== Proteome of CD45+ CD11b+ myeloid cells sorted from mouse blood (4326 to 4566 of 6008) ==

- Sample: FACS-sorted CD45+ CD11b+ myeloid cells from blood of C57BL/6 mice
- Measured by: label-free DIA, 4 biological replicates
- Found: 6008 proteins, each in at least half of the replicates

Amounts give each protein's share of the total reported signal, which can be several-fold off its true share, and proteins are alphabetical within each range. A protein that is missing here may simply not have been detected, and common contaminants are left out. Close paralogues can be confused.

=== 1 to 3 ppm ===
- Abca7 – ATP-binding cassette sub-family A member 7
- Abcb10 – ATP-binding cassette sub-family B member 10, mitochondrial
- Acad10 – Acyl-CoA dehydrogenase family member 10
- Acad11 – Acyl-CoA dehydrogenase family member 11
- Acox1 – Peroxisomal acyl-coenzyme A oxidase 1
- Ado – 2-aminoethanethiol dioxygenase
- Alox12 – Polyunsaturated fatty acid lipoxygenase ALOX12
- Alpl – Alkaline phosphatase, tissue-nonspecific isozyme
- Ankrd28 – Serine/threonine-protein phosphatase 6 regulatory ankyrin repeat subunit A
- Armc8 – Armadillo repeat-containing protein 8
- Ascc1 – Activating signal cointegrator 1 complex subunit 1
- Atf1 – Cyclic AMP-dependent transcription factor ATF-1
- Atg5 – Autophagy protein 5
- Atp11a – Phospholipid-transporting ATPase IH
- Atp5f1d – ATP synthase F(1) complex subunit delta, mitochondrial
- B3galt4 – Beta-1,3-galactosyltransferase 4
- Bdh1 – D-beta-hydroxybutyrate dehydrogenase, mitochondrial
- Bod1l – Biorientation of chromosomes in cell division protein 1-like 1
- Brap – BRCA1-associated protein
- Brd2 – Bromodomain-containing protein 2
- Brms1 – Breast cancer metastasis-suppressor 1 homolog
- Cadm1 – Cell adhesion molecule 1
- Camk1 – Calcium/calmodulin-dependent protein kinase type 1
- Camkk2 – Calcium/calmodulin-dependent protein kinase kinase 2
- Casp9 – Caspase-9
- Ccs – Copper chaperone for superoxide dismutase
- Cdk13 – Cyclin-dependent kinase 13
- Chd1 – Chromodomain-helicase-DNA-binding protein 1
- Chd1l – Chromodomain-helicase-DNA-binding protein 1-like
- Chn2 – Chimaerin
- Ciapin1 – Anamorsin
- Cip2a – Protein CIP2A
- Cirbp – Cold-inducible RNA-binding protein
- Commd2 – COMM domain-containing protein 2
- Cps1 – Carbamoyl-phosphate synthase [ammonia], mitochondrial
- Crocc – Rootletin
- Cryz – Quinone oxidoreductase
- Ctu2 – Cytoplasmic tRNA 2-thiolation protein 2
- Cyp51a1 – Lanosterol 14-alpha demethylase
- Dcaf13 – DDB1- and CUL4-associated factor 13
- Dcaf5 – DDB1- and CUL4-associated factor 5
- Dennd1b – DENN domain-containing protein 1B
- Dennd2d – DENN domain-containing protein 2D
- Derpc – Decreased expression in renal and prostate cancer protein
- Dhx34 – Probable ATP-dependent RNA helicase DHX34
- Dnaja3 – DnaJ homolog subfamily A member 3, mitochondrial
- Dxo – Decapping and exoribonuclease protein
- Efr3a – Protein EFR3 homolog A
- Egflam – Pikachurin
- Eif1a – Eukaryotic translation initiation factor 1A
- Ell – RNA polymerase II elongation factor ELL
- Elob – Elongin-B
- Ercc3 – General transcription and DNA repair factor IIH helicase/translocase subunit XPB
- Ermap – Erythroid membrane-associated protein
- Ero1b – ERO1-like protein beta
- Faim – Fas apoptotic inhibitory molecule 1
- Fbln5 – Fibulin-5
- Fig4 – Polyphosphoinositide phosphatase
- Gale – UDP-glucose 4-epimerase
- Galnt18 – Polypeptide N-acetylgalactosaminyltransferase 18
- Gas2 – Growth arrest-specific protein 2
- Gatm – Glycine amidinotransferase, mitochondrial
- Gfm2 – Ribosome-releasing factor 2, mitochondrial
- Gins1 – DNA replication complex GINS protein PSF1
- Gle1 – mRNA export factor GLE1
- Glipr1 – Glioma pathogenesis-related protein 1
- Glt8d1 – Glycosyltransferase 8 domain-containing protein 1
- Gmeb2 – Glucocorticoid modulatory element-binding protein 2
- Gna15 – Guanine nucleotide-binding protein subunit alpha-15
- Gpsm3 – G-protein-signaling modulator 3
- Gtf3c5 – General transcription factor 3C polypeptide 5
- H2-Q10 – H-2 class I histocompatibility antigen, Q10 alpha chain
- Hbs1l – HBS1-like protein
- Hdac4 – Histone deacetylase 4
- Hdac6 – Protein deacetylase HDAC6
- Hira – Protein HIRA
- Hmgn5 – High mobility group nucleosome-binding domain-containing protein 5
- Hps5 – BLOC-2 complex member HPS5
- Hsd17b8 – (3R)-3-hydroxyacyl-CoA dehydrogenase
- Ifi35 – Interferon-induced 35 kDa protein homolog
- Il1r2 – Interleukin-1 receptor type 2
- Ints12 – Integrator complex subunit 12
- Ints14 – Integrator complex subunit 14
- Ints8 – Integrator complex subunit 8
- Itih3 – Inter-alpha-trypsin inhibitor heavy chain H3
- Jagn1 – Protein jagunal homolog 1
- Junb – Transcription factor JunB
- Kat6a – Histone acetyltransferase KAT6A
- Kdelr1 – ER lumen protein-retaining receptor 1
- Klhl36 – Kelch-like protein 36
- Klra4 – Killer cell lectin-like receptor 4
- Kynu – Kynureninase
- Lfng – Beta-1,3-N-acetylglucosaminyltransferase lunatic fringe
- Lpp – Lipoma-preferred partner homolog
- Lrrc25 – Leucine-rich repeat-containing protein 25
- Lrrc57 – Leucine-rich repeat-containing protein 57
- Lsm12 – Protein LSM12
- Maged2 – Melanoma-associated antigen D1
- Mak16 – Protein MAK16 homolog
- Man2a2 – Alpha-mannosidase 2x
- Matn1 – Matrilin-1
- Med6 – Mediator of RNA polymerase II transcription subunit 6
- Mepce – 7SK snRNA methylphosphate capping enzyme
- Mettl1 – tRNA (guanine-N(7)-)-methyltransferase
- Mocs1 – Molybdenum cofactor biosynthesis protein 1
- Mphosph10 – U3 small nucleolar ribonucleoprotein protein MPP10
- Mppe1 – Metallophosphoesterase 1
- Mrpl14 – Large ribosomal subunit protein uL14m
- Mrpl19 – Large ribosomal subunit protein bL19m
- Mrpl39 – Large ribosomal subunit protein mL39
- Mrpl46 – Large ribosomal subunit protein mL46
- Mrps15 – Small ribosomal subunit protein uS15m
- Mrps34 – Small ribosomal subunit protein mS34
- Mrps5 – Small ribosomal subunit protein uS5m
- Mtco1 – Cytochrome c oxidase subunit 1
- Myg1 – MYG1 exonuclease
- Naxe – NAD(P)H-hydrate epimerase
- Ncam1 – Neural cell adhesion molecule 1
- Ncapd3 – Condensin-2 complex subunit D3
- Nccrp1 – F-box only protein 50
- Nck2 – Cytoplasmic protein NCK2
- Ndst2 – Bifunctional heparan sulfate N-deacetylase/N-sulfotransferase 2
- Ndufa5 – NADH dehydrogenase [ubiquinone] 1 alpha subcomplex subunit 5
- Ndufv2 – NADH dehydrogenase [ubiquinone] flavoprotein 2, mitochondrial
- Necap1 – Adaptin ear-binding coat-associated protein 1
- Nedd8 – Ubiquitin-like protein NEDD8
- Nemp1 – Nuclear envelope integral membrane protein 1
- Neu1 – Sialidase-1
- Nfya – Nuclear transcription factor Y subunit alpha
- Nsmce3 – Non-structural maintenance of chromosomes element 3 homolog
- Nubp2 – Cytosolic Fe-S cluster assembly factor NUBP2
- Nudt16 – U8 snoRNA-decapping enzyme
- Otud6b – Deubiquitinase OTUD6B
- Pacc1 – Proton-activated chloride channel
- Parn – Poly(A)-specific ribonuclease PARN
- Parp4 – Protein mono-ADP-ribosyltransferase PARP4
- Parp9 – Protein mono-ADP-ribosyltransferase PARP9
- Pgap1 – GPI inositol-deacylase
- Pgs1 – CDP-diacylglycerol--glycerol-3-phosphate 3-phosphatidyltransferase, mitochondrial
- Phaf1 – Phagosome assembly factor 1
- Phf6 – PHD finger protein 6
- Phpt1 – 14 kDa phosphohistidine phosphatase
- Phrf1 – PHD and RING finger domain-containing protein 1
- Pi16 – Peptidase inhibitor 16
- Pias1 – E3 SUMO-protein ligase PIAS1
- Pign – GPI ethanolamine phosphate transferase 1
- Pira2 – Paired-Ig-like receptor A2
- Plcb4 – 1-phosphatidylinositol 4,5-bisphosphate phosphodiesterase
- Plg – Plasminogen
- Pnpla7 – Patatin-like phospholipase domain-containing protein 7
- Polr2h – DNA-directed RNA polymerases I, II, and III subunit RPABC3
- Ppcs – Phosphopantothenate--cysteine ligase
- Ppp2r5b – Serine/threonine-protein phosphatase 2A 56 kDa regulatory subunit beta isoform
- Prkcq – Protein kinase C theta type
- Prkd3 – Serine/threonine-protein kinase D3
- Prmt9 – Protein arginine N-methyltransferase 9
- Prpf38a – Pre-mRNA-splicing factor 38A
- Prpf39 – Pre-mRNA-processing factor 39
- Ptpmt1 – Phosphatidylglycerophosphatase and protein-tyrosine phosphatase 1
- Ptpn23 – Tyrosine-protein phosphatase non-receptor type 23
- Pttg1ip – Pituitary tumor-transforming gene 1 protein-interacting protein
- Q3TQI7 – Splicing factor C9orf78 homolog
- Qsox2 – Sulfhydryl oxidase 2
- Rab27b – Ras-related protein Rab-27B
- Ranbp10 – Ran-binding protein 10
- Rap2a – Ras-related protein Rap-2a
- Rbm12b2 – RNA-binding protein 12B-B
- Rbm5 – RNA-binding protein 5
- Riok3 – Serine/threonine-protein kinase RIO3
- Rnf123 – E3 ubiquitin-protein ligase RNF123
- Rnf130 – E3 ubiquitin-protein ligase RNF130
- Rnf14 – E3 ubiquitin-protein ligase RNF14
- Rnf149 – E3 ubiquitin-protein ligase RNF149
- Rnpc3 – RNA-binding region-containing protein 3
- Rsad2 – S-adenosylmethionine-dependent nucleotide dehydratase RSAD2
- Sbno2 – Protein strawberry notch homolog 2
- Scrib – Protein scribble homolog
- Sema3f – Semaphorin-3F
- Serpinf2 – Alpha-2-antiplasmin
- Setd1b – Histone-lysine N-methyltransferase SETD1B
- Setdb1 – Histone-lysine N-methyltransferase SETDB1
- Sgsh – Heparan N-sulfatase
- Siglec10 – Sialic acid-binding Ig-like lectin 10
- Slain2 – SLAIN motif-containing protein 2
- Slc30a1 – Proton-coupled zinc antiporter SLC30A1
- Slc35b1 – Solute carrier family 35 member B1
- Slc35b2 – Adenosine 3'-phospho 5'-phosphosulfate transporter 1
- Slitrk4 – SLIT and NTRK-like protein 4
- Smoc1 – SPARC-related modular calcium-binding protein 1
- Sntb1 – Beta-1-syntrophin
- Spg11 – Spatacsin
- Ssh3 – Protein phosphatase Slingshot homolog 3
- Stk16 – Serine/threonine-protein kinase 16
- Supv3l1 – ATP-dependent RNA helicase SUPV3L1, mitochondrial
- Surf1 – Surfeit locus protein 1
- Tada2b – Transcriptional adaptor 2B
- Taf2 – Transcription initiation factor TFIID subunit 2
- Taf8 – Transcription initiation factor TFIID subunit 8
- Taf9 – Transcription initiation factor TFIID subunit 9
- Tbc1d10a – TBC1 domain family member 10A
- Tbl1x – F-box-like/WD repeat-containing protein TBL1X
- Tia1 – Cytotoxic granule associated RNA binding protein TIA1
- Tiam2 – Rho guanine nucleotide exchange factor TIAM2
- Tmc6 – Transmembrane channel-like protein 6
- Tmem126a – Transmembrane protein 126A
- Tmem164 – Transmembrane protein 164
- Tmem260 – Protein O-mannosyl-transferase TMEM260
- Tnpo2 – Transportin-2
- Tomm22 – Mitochondrial import receptor subunit TOM22 homolog
- Tor3a – Torsin-3A
- Tox4 – TOX high mobility group box family member 4
- Tp53bp1 – TP53-binding protein 1
- Tpcn1 – Two pore calcium channel protein 1
- Traf3 – TNF receptor-associated factor 3
- Trim26 – Tripartite motif-containing protein 26
- Trmt5 – tRNA (guanine(37)-N(1))-methyltransferase
- Txlng – Gamma-taxilin
- Txndc15 – Thioredoxin domain-containing protein 15
- Ube2q1 – Ubiquitin-conjugating enzyme E2 Q1
- Ubl4a – Ubiquitin-like protein 4A
- Ubr2 – E3 ubiquitin-protein ligase UBR2
- Ubr3 – E3 ubiquitin-protein ligase UBR3
- Ufsp2 – Ufm1-specific protease 2
- Uimc1 – BRCA1-A complex subunit RAP80
- Ulk3 – Serine/threonine-protein kinase ULK3
- Unc119b – Protein unc-119 homolog B
- Upf3b – UPF3 regulator of nonsense transcripts homolog B (yeast)
- Uroc1 – Urocanate hydratase
- Usp38 – Ubiquitin carboxyl-terminal hydrolase 38
- Utp15 – U3 small nucleolar RNA-associated protein 15 homolog
- Vma12 – Vacuolar ATPase assembly protein VMA12
- Wbp2 – WW domain-binding protein 2
- Wdfy2 – WD repeat and FYVE domain-containing protein 2
- Wdr44 – WD repeat-containing protein 44
- Wdr91 – WD repeat-containing protein 91
- Wls – Protein wntless homolog
- Xpr1 – Solute carrier family 53 member 1
- Yars2 – Tyrosine--tRNA ligase, mitochondrial
- Ythdc2 – 3'-5' RNA helicase YTHDC2
- Zdhhc21 – Palmitoyltransferase ZDHHC21
- Zfr – Zinc finger RNA-binding protein